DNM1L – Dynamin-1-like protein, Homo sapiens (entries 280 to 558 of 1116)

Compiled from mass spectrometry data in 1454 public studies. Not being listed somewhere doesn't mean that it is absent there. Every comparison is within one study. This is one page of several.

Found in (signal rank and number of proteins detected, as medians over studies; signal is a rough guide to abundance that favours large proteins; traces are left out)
* endothelial colony forming cells [#900 of 8300 (1 study)]
* iPSC-derived cardioids [#670 of 4600 (1 study)]
* ovarian tumor [#840 of 7300 (3 studies, 700 to 1600)]
* Panc-1 cells [#740 of 5600 (8 studies, middle half 600 to 990)]
* stem cell-derived cardiomyocyte aggregates [#620 of 4000 (1 study)]
* HEK293 Flp-In cells [#910 of 8400 (1 study)]
* leukemic stem/progenitor cells [#880 of 7800 (1 study)]
* THP-1 macrophages (Homo sapiens with Vaccinia virus) [#840 of 7200 (1 study)]
* LN-229 cells [#440 of 2000 (2 studies, 400 to 490)]
* stem cell-derived cerebral organoids [#750 of 5600 (1 study)]
* PNT1A cells [#730 of 5300 (1 study)]
* craniopharyngioma [#600 of 3600 (1 study)]
* H1299 cells [#860 of 7300 (3 studies, 780 to 930)]
* brainstem [#640 of 4000 (1 study)]
* A549 cells [#800 of 6200 (31 studies, middle half 630 to 1200)]
* mammary epithelial and breast cancer cell lines [#660 of 4300 (1 study)]
* A549 cells (Homo sapiens with Severe acute respiratory syndrome coronavirus 2) [#650 of 4100 (4 studies, 580 to 1100)]
* articular chondrocytes [#870 of 7200 (1 study)]
* Caco-2 cells [#710 of 4900 (6 studies, 430 to 1300)]
* glioblastoma stem cells [#600 of 3400 (1 study)]
* Panc 10.05 cells [#760 of 5500 (1 study)]
* 22Rv1 cells [#720 of 5000 (8 studies, middle half 690 to 1200)]
* substantia nigra [#580 of 3200 (4 studies, 160 to 920)]
* MFM223 and MDA-MB-231 cells [#860 of 6900 (1 study)]
* MCF10A cells [#690 of 4500 (10 studies, middle half 510 to 1100)]
* HFFF-TERT fibroblasts (Homo sapiens with Human betaherpesvirus 5) [#860 of 7000 (2 studies, 690 to 1000)]
* MM6 cells [#800 of 5900 (1 study)]
* A549 cells (Homo sapiens with Influenza B virus) [#760 of 5300 (1 study)]
* neuroblastoma cells [#540 of 2700 (2 studies, 460 to 620)]
* MM.1S cells [#780 of 5600 (8 studies, middle half 550 to 1000)]
* cholangiocytes [#900 of 7500 (1 study)]
* A1847 cells [#690 of 4400 (1 study)]
* SK-MEL-2 cells [#850 of 6600 (1 study)]
* HCT116 cells [#750 of 5100 (34 studies, middle half 630 to 1000)]
* white blood cells [#480 of 2100 (2 studies, 400 to 570)]
* U937 cells [#810 of 5800 (5 studies, 270 to 1300)]
* OCI-AML5 cells [#810 of 5900 (1 study)]
* THP-1 macrophages [#730 of 4800 (9 studies, middle half 510 to 820)]
* CHLA-266 cells [#550 of 2700 (1 study)]
* HPNE cells [#750 of 4900 (1 study)]
* NCI-H292 cells [#480 of 2000 (1 study)]
* dental pulp stem cells [#700 of 4400 (1 study)]
* induced pluripotent stem cells [#880 of 6700 (19 studies, middle half 680 to 1300)]
* SEM cells [#970 of 8100 (1 study)]
* RCC4 cells [#850 of 6300 (1 study)]
* KM12 cells [#800 of 5500 (2 studies, 560 to 1000)]
* ES-2 cells [#750 of 4800 (1 study)]
* T-REx-293 cells [#910 of 7100 (2 studies, 630 to 1200)]
* SW480 cells [#870 of 6500 (9 studies, middle half 600 to 1400)]
* QBI-293 cells [#900 of 7000 (1 study)]
* Ishikawa cells [#800 of 5400 (2 studies, 450 to 1100)]
* coronary artery endothelial cells [#680 of 3900 (4 studies, 520 to 920)]
* retina [#700 of 4100 (2 studies, 390 to 1000)]
* acute myeloid leukemia cells [#720 of 4300 (1 study)]
* Huh7 cells [#920 of 7200 (11 studies, middle half 890 to 1500)]
* luminal progenitor cells [#840 of 5800 (1 study)]
* SCC61 cells [#630 of 3300 (1 study)]
* enteroids [#870 of 6300 (1 study)]
* brain organoids (Homo sapiens with Oropouche virus) [#800 of 5200 (1 study)]
* brown adipocytes [#610 of 3100 (1 study)]
* HaCaT cells [#630 of 3200 (8 studies, middle half 580 to 790)]
* skin-derived mast cells [#700 of 4100 (1 study)]
* skin organoid epidermis [#930 of 7100 (1 study)]
* AGS cells [#800 of 5300 (3 studies, 740 to 970)]
* MDA-MB-468 cells [#830 of 5600 (5 studies, 490 to 980)]
* lung microvascular endothelial cells [#750 of 4600 (1 study)]
* bone marrow plasma cells [#780 of 4900 (2 studies, 500 to 1100)]
* pheochromocytoma cells [#670 of 3600 (1 study)]
* right ventricle myocardium [#570 of 2600 (1 study)]
* JHOC-5 cells [#930 of 6900 (2 studies, 570 to 1300)]
* RD cells (Homo sapiens with Enterovirus A71) [#570 of 2600 (1 study)]
* ABC-1 cells [#650 of 3300 (1 study)]
* cardiac organoids [#820 of 5200 (2 studies, 700 to 940)]
* decidua [#490 of 1900 (1 study)]
* H4 neuroglioma cells [#660 of 3500 (1 study)]
* iPSC-derived cardiomyocytes [#880 of 6000 (7 studies, 430 to 1600)]
* THP-1 cells (Homo sapiens with Mycobacterium marinum) [#630 of 3100 (1 study)]
* A375R cells [#850 of 5600 (1 study)]
* SET-2 cells [#880 of 5900 (1 study)]
* HEK293 cells [#870 of 5700 (50 studies, middle half 620 to 1100)]
* neurons [#870 of 5800 (1 study)]
* cerebral organoids [#840 of 5400 (9 studies, middle half 760 to 1300)]
* glioblastoma cells [#690 of 3600 (7 studies, 410 to 1900)]
* SW1990 cells [#960 of 7000 (1 study)]
* coronary artery smooth muscle cells [#700 of 3600 (2 studies, 460 to 930)]
* HEK293T cells (Homo sapiens with Severe acute respiratory syndrome coronavirus 2) [#840 of 5200 (1 study)]
* RPE1 cells [#640 of 3000 (5 studies, 460 to 1100)]
* LPS141 cells [#950 of 6600 (1 study)]
* A549-ACE2 cells (Homo sapiens with Severe acute respiratory syndrome coronavirus 2) [#880 of 5700 (3 studies, 560 to 1300)]
* RPTEC/TERT1 cells [#680 of 3300 (2 studies, 670 to 690)]
* iPSC-derived astrocytes (Homo sapiens with JC polyomavirus) [#1000 of 7600 (1 study)]
* EGI-1 cells [#900 of 5800 (1 study)]
* A549 cells (Homo sapiens with Influenza A virus) [#990 of 7100 (4 studies, 640 to 1300)]
* Burkitt lymphoma tumor [#820 of 4900 (1 study)]
* monocytes [#640 of 3000 (3 studies, 260 to 1000)]
* AsPC-1 cells [#750 of 4000 (3 studies, 570 to 770)]
* 143B cells [#800 of 4500 (1 study)]
* Caki-1 cells [#620 of 2800 (2 studies, 540 to 710)]
* THP-1 cells (Homo sapiens with Semliki Forest virus) [#830 of 4900 (1 study)]
* kidney cortex [#810 of 4600 (2 studies, 570 to 1000)]
* brain parenchyma [#280 of 570 (1 study)]
* D283 Med cells [#1200 of 9600 (1 study)]
* double-positive cells [#900 of 5800 (1 study)]
* OPM-2 cells [#1100 of 8100 (1 study)]
* VCaP cells [#940 of 6300 (2 studies, 650 to 1200)]
* SK-N-BE(2) cells [#970 of 6600 (2 studies, 780 to 1200)]
* thrombus [#500 of 1800 (2 studies, 350 to 650)]
* ACHN cells [#700 of 3400 (1 study)]
* H4 cells [#860 of 5100 (1 study)]
* JJN-3 cells [#1100 of 8400 (1 study)]
* A549-ACE2 cells [#900 of 5700 (3 studies, 700 to 1400)]
* Calu-3 cells (Homo sapiens with Severe acute respiratory syndrome coronavirus 2) [#1000 of 7400 (4 studies, 650 to 1400)]
* NUGC-4 cells [#580 of 2300 (1 study)]
* stem cell-derived islets [#830 of 4700 (1 study)]
* bone marrow leukemic blasts [#560 of 2200 (1 study)]
* low-density neutrophils [#690 of 3200 (1 study)]
* WPMY-1 cells [#670 of 3100 (1 study)]
* MelJuSo cells [#860 of 5000 (2 studies, 590 to 1100)]
* SD-1 cells [#920 of 5700 (1 study)]
* iPSC-derived podocytes [#710 of 3400 (1 study)]
* SW620 cells [#870 of 5000 (6 studies, 390 to 1000)]
* occipital artery [#790 of 4200 (1 study)]
* LP-1 cells [#1100 of 8100 (1 study)]
* MDA-MB-231 cells [#820 of 4500 (37 studies, middle half 590 to 1000)]
* KM12C cells [#1000 of 6800 (1 study)]
* gastric tumor tissue [#470 of 1500 (1 study)]
* subplate [#350 of 830 (1 study)]
* fibroblasts [#930 of 5700 (6 studies, 430 to 1800)]
* skin fibroblasts [#770 of 3900 (8 studies, middle half 600 to 1000)]
* DKFZ-BT40 cells [#930 of 5600 (1 study)]
* monocytes (Homo sapiens with Zika virus) [#660 of 2800 (1 study)]
* ECRF24 cells [#710 of 3300 (1 study)]
* iris [#650 of 2800 (1 study)]
* hepatic stellate cells [#990 of 6400 (1 study)]
* LNCaP cells [#880 of 5000 (8 studies, middle half 620 to 1100)]
* granulosa cells [#790 of 4000 (4 studies, 430 to 1800)]
* Hs68 cells [#420 of 1200 (1 study)]
* DKFZ-BT66 cells [#950 of 5700 (1 study)]
* MOLM-13 cells [#870 of 4800 (4 studies, 650 to 1100)]
* bone marrow stromal cells [#670 of 2800 (2 studies, 540 to 800)]
* NCI-H660 cells [#1200 of 9500 (1 study)]
* dorsal subventricular zone [#350 of 770 (1 study)]
* HFFF-TERT fibroblasts (Homo sapiens with human cytomegalovirus) [#960 of 5800 (1 study)]
* cerebellar white matter [#380 of 890 (1 study)]
* cardiac fibroblasts [#710 of 3200 (2 studies, 540 to 890)]
* aortic smooth muscle cells [#920 of 5300 (1 study)]
* SNU-475 cells [#400 of 1000 (1 study)]
* Mono-Mac-6 cells [#980 of 6000 (1 study)]
* T24 cells [#690 of 3000 (3 studies, 600 to 790)]
* HT-29 cells [#1100 of 7500 (5 studies, 700 to 1600)]
* iPSC-derived cortical neurons [#940 of 5500 (2 studies, 200 to 1700)]
* HL-60 cells [#780 of 3800 (5 studies, 640 to 1100)]
* KM12SM cells [#1000 of 6700 (1 study)]
* HEK293T cells [#900 of 4900 (49 studies, middle half 700 to 1100)]
* iPSC-derived microglia [#890 of 4800 (4 studies, 520 to 1100)]
* cortical neurons [#600 of 2200 (1 study)]
* myotubes [#640 of 2500 (3 studies, 530 to 1200)]
* foreskin fibroblasts [#700 of 3000 (3 studies, 340 to 860)]
* trophectoderm-like cells [#1200 of 8600 (1 study)]
* Expi293F cells [#750 of 3400 (1 study)]
* white matter [#580 of 2000 (6 studies, 190 to 820)]
* striatum [#380 of 840 (1 study)]
* gastric cancer cell lines [#1100 of 7500 (1 study)]
* spinal cord [#370 of 820 (1 study)]
* WM239A cells [#1100 of 7200 (1 study)]
* 92-1 cells [#700 of 2900 (1 study)]
* type 2 skeletal muscle fibers [#570 of 1900 (1 study)]
* lens [#410 of 980 (1 study)]
* SKM-1 cells [#1000 of 6000 (1 study)]
* SK-N-BE(2)-C cells [#890 of 4700 (1 study)]
* HFF-1 cells (Homo sapiens with Monkeypox virus) [#720 of 3000 (1 study)]
* H460 cells [#910 of 4800 (2 studies, 640 to 1200)]
* SK-N-SH cells (Homo sapiens with Severe acute respiratory syndrome coronavirus 2) [#900 of 4600 (1 study)]
* telencephalic organoids [#1000 of 5900 (1 study)]
* vertebra bone marrow [#970 of 5400 (1 study)]
* gingival fibroblasts (Homo sapiens with Human alphaherpesvirus 1) [#950 of 5200 (1 study)]
* H9 embryonic stem cells [#890 of 4600 (1 study)]
* maternal-fetal contact region [#460 of 1200 (1 study)]
* THP-1 cells [#880 of 4400 (19 studies, middle half 630 to 1200)]
* umbilical vein endothelial cells [#850 of 4100 (6 studies, 580 to 1300)]
* HEL cells [#980 of 5500 (1 study)]
* Caki-2 cells [#760 of 3300 (1 study)]
* cartilage chondrocytes [#740 of 3100 (1 study)]
* T47D cells [#870 of 4300 (8 studies, middle half 530 to 1100)]
* CD4+ T cells [#1200 of 7700 (3 studies, 1100 to 3600)]
* medial ganglionic eminence [#370 of 760 (1 study)]
* A-498 cells [#980 of 5300 (2 studies, 900 to 1100)]
* ACH-3P cells [#680 of 2600 (1 study)]
* iPSC-derived macrophages [#910 of 4500 (4 studies, 680 to 1100)]
* NCM460 cells [#500 of 1300 (1 study)]
* Hs 578T cells [#1000 of 5600 (2 studies, 520 to 1500)]
* AC16 cells (Homo sapiens with Severe acute respiratory syndrome coronavirus 2) [#900 of 4400 (1 study)]
* Calu-3 cells [#1200 of 7400 (2 studies, 950 to 1400)]
* iPSC-derived endothelial cells [#1100 of 6700 (1 study)]
* colorectal cancer organoids [#1100 of 6200 (3 studies, 380 to 1100)]
* OSU-CLL cells [#400 of 840 (1 study)]
* ventricular zone [#700 of 2600 (1 study)]
* HAP1 cells [#1200 of 7000 (12 studies, middle half 950 to 1400)]
* BT-20 cells [#1100 of 6000 (2 studies, 750 to 1400)]
* MO3.13 cells [#700 of 2600 (2 studies, 630 to 770)]
* epidermis of skin equivalent [#840 of 3700 (1 study)]
* astrocytes [#880 of 4000 (3 studies, 850 to 1300)]
* OCI cells [#740 of 2900 (1 study)]
* LOUCY cells [#840 of 3600 (1 study)]
* hepatic progenitor cells [#810 of 3400 (1 study)]
* Merkel cell carcinoma xenograft tumor (Homo sapiens with Mus musculus) [#1400 of 11000 (1 study)]
* type 1 skeletal muscle fibers [#610 of 1900 (1 study)]
* myoblasts [#720 of 2700 (2 studies, 580 to 860)]
* activated CD4+ T cells [#820 of 3400 (1 study)]
* NCI-H2030 cells [#1100 of 5600 (2 studies, 970 to 1100)]
* NCI-H23 cells [#1000 of 5400 (2 studies, 970 to 1100)]
* liver spheroids [#1100 of 5900 (1 study)]
* PC-3 cells [#1100 of 5800 (10 studies, middle half 1000 to 1300)]
* CaOV3 cells [#1000 of 5000 (1 study)]
* Huh-7 Lunet cells [#730 of 2700 (1 study)]
* tumor pericytes [#1100 of 5600 (1 study)]
* JeKo-1 cells [#1100 of 5500 (1 study)]
* soleus muscle [#970 of 4700 (2 studies, 650 to 1300)]
* cardiac microtissue [#820 of 3300 (1 study)]
* K562 cells [#1100 of 5900 (22 studies, middle half 720 to 1300)]
* Huh7 cells (Homo sapiens with SARS coronavirus) [#1100 of 6500 (1 study)]
* Jurkat cells [#1100 of 6200 (17 studies, middle half 900 to 1600)]
* myospheres [#710 of 2500 (1 study)]
* bone marrow mesenchymal stromal cells [#1000 of 4800 (2 studies, 600 to 1400)]
* SUIT-2 cells [#690 of 2300 (2 studies, 570 to 800)]
* spleen [#810 of 3200 (1 study)]
* meibomian gland carcinoma cells [#880 of 3800 (1 study)]
* SK-N-SH cells [#830 of 3300 (1 study)]
* ovarian carcinoma [#960 of 4400 (1 study)]
* pelvis bone marrow [#1100 of 5500 (1 study)]
* HMy2.C1R cells [#1300 of 7700 (1 study)]
* SK-N-SH cells (Homo sapiens with Japanese encephalitis virus) [#820 of 3200 (1 study)]
* thymus [#800 of 3100 (1 study)]
* HFF-1 cells [#990 of 4700 (4 studies, 640 to 1900)]
* breast tumor [#930 of 4100 (7 studies, 670 to 2200)]
* colon cancer cells [#1100 of 6100 (1 study)]
* neural progenitor cells [#920 of 4000 (6 studies, 700 to 1100)]
* left ventricle myocardium [#770 of 2700 (2 studies, 600 to 940)]
* MNT-1 cells [#1100 of 5800 (2 studies, 740 to 1500)]
* hepatocyte-like cells [#850 of 3300 (1 study)]
* neuroepithelial stem cells [#840 of 3200 (1 study)]
* OVCAR-3 cells [#1300 of 7300 (3 studies, 570 to 1600)]
* microglia [#1300 of 7200 (1 study)]
* triple-negative breast cancer cells [#710 of 2300 (1 study)]
* lateral ganglionic eminence [#420 of 770 (1 study)]
* MV4-11 cells [#1200 of 6700 (5 studies, 930 to 2000)]
* colon goblet cells [#1200 of 6800 (1 study)]
* AML blasts [#1100 of 5800 (2 studies, 630 to 1600)]
* DU145 cells [#1200 of 6200 (2 studies, 1100 to 1300)]
* urothelial tumor cells [#920 of 3700 (1 study)]
* vertebra [#1100 of 5700 (1 study)]
* UMRC-2 cells [#740 of 2400 (1 study)]
* heart [#890 of 3500 (4 studies, 770 to 1100)]
* SK-N-SH cells (Homo sapiens with West Nile virus) [#860 of 3200 (1 study)]
* WM-266-4 cells [#750 of 2500 (1 study)]
* ARPE-19 cells [#1200 of 6600 (2 studies, 1200 to 1300)]
* urinary bladder [#850 of 3100 (2 studies, 87 to 1600)]
* SW48 cells [#890 of 3400 (1 study)]
* NCI-H1975 cells [#1100 of 5500 (2 studies, 880 to 1400)]
* epidermal keratinocytes [#830 of 2900 (3 studies, 570 to 870)]
* HGEK-16 gingival keratinocytes (Homo sapiens with Aggregatibacter aphrophilus) [#880 of 3300 (1 study)]
* glomeruli [#950 of 3800 (2 studies, 860 to 1100)]
* MOLT-16 cells [#890 of 3400 (1 study)]
* NCI-H1650 cells [#890 of 3300 (1 study)]
* OCI-AML3 cells [#1100 of 5100 (2 studies, 690 to 1500)]
* DLD-1 cells [#960 of 3800 (9 studies, middle half 910 to 1300)]
* ALL-SIL cells [#890 of 3300 (1 study)]
* myoblasts (Homo sapiens with Zika virus) [#890 of 3300 (1 study)]
* iPSC-derived dopaminergic neurons [#1500 of 8800 (1 study)]
* oral squamous cell carcinoma tissue [#640 of 1700 (1 study)]
* iPSC-derived midbrain dopaminergic neurons [#1300 of 6800 (2 studies, 1100 to 1500)]
* Huh7 cells (Homo sapiens with MERS coronavirus) [#1300 of 6900 (1 study)]
* hematopoietic stem cells [#920 of 3500 (1 study)]
* SK-BR-3 cells [#1200 of 5600 (3 studies, 300 to 2000)]
* LX-2 cells [#1300 of 7300 (2 studies, 990 to 1700)]
* NCH82 cells [#800 of 2600 (1 study)]
* HSB-2 cells [#910 of 3300 (1 study)]
* valve interstitial cells [#1400 of 7600 (1 study)]
* colon submucosa/wall [#870 of 3000 (1 study)]